HPT1 – Hypoxanthine-guanine phosphoribosyltransferase in Saccharomyces cerevisiae [Q04178]

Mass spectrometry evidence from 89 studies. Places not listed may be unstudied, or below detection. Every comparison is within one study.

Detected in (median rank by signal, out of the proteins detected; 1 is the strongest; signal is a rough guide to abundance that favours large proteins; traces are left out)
  cultured cells  no. 690 of 3000 (85 studies, middle half 490 to 930)
  colonies  no. 690 of 2500 (1 study)
  meiotic cells  no. 750 of 2600 (1 study)

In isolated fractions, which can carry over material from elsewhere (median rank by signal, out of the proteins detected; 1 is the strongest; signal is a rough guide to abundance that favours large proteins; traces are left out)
  cultured cells, cytosol  no. 380 of 2600 (1 study)
  cultured cells, soluble fraction  no. 490 of 2700 (2 studies, 450 to 520)

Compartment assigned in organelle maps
  cytosol  yeast cells

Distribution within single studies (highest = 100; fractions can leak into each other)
  fractions of cultured cells: 50 kDa filter retentate 100, 100 kDa filter retentate 81, 30 kDa filter retentate 16
  fractions of cultured cells: cytosol 100, 3,000 g pellet 26, 1,000 g pellet 21, 6,000 g pellet 20, down to 78,000 g pellet 2

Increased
  Saccharomyces cerevisiae cells; 2 h recovery vs YPE growth, wild type: 1.6× (n=3)
  clarified lysate of Saccharomyces cerevisiae BY4742 cells from log-phase culture; desiccated and rehydrated soluble fraction vs total lysate: 2.6× (n=3)
  whole cells of Saccharomyces cerevisiae strain BY4741; oleate vs glucose as carbon source: 1.5× (n=4)

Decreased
  wild-type Saccharomyces cerevisiae cells grown in SCD medium; tunicamycin (4 h) vs untreated: 2.2× (n=4)
  Saccharomyces cerevisiae chemostat cultures at dilution rate 0.2 per hour; nitrogen limitation (C/N 50) vs carbon limitation: 1.4× (n=2)
  Saccharomyces cerevisiae bioethanol strain Ethanol Red grown in anaerobic glucose-limited chemostats; 12 °C vs 30 °C: 6.9× (n=3)
  Saccharomyces cerevisiae cells; 37 °C for 60 min vs 25 °C, wild type: 2.7× (n=3)
  sucrose gradient fractions of formaldehyde-crosslinked cytoplasmic extracts from Saccharomyces cerevisiae BY4741 cells; 0.45 mM H2O2 (15 min) vs untreated, monosome fraction: 2× (n=4)
  Saccharomyces cerevisiae BY4741 cells grown in YPD; 41°C for 4 h vs 25°C, in wild-type: 1.7× (n=3)
  whole-cell homogenate of Saccharomyces cerevisiae (strain SSY122) cells grown in SCD medium; 8 mM DTT (2 h) vs untreated: 1.5× (n=3)
  whole-cell homogenate of Saccharomyces cerevisiae (strain SSY122) cells grown in SCD medium; 2 ug/ml tunicamycin (3 h) vs untreated: 1.9× (n=3)
  Saccharomyces cerevisiae cells; ethanol vs glucose as carbon source, wild type: 1.9× (n=4)

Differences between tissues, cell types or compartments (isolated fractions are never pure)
  Saccharomyces cerevisiae cells expressing Elo3 bait grown in SCD complete medium; Elo3-isolated ER membranes vs whole cell lysate: 22× lower (n=3)
  Saccharomyces cerevisiae cells expressing Rtn1 bait grown in SCD complete medium; Rtn1-isolated ER membranes vs whole cell lysate: 15× lower (n=3)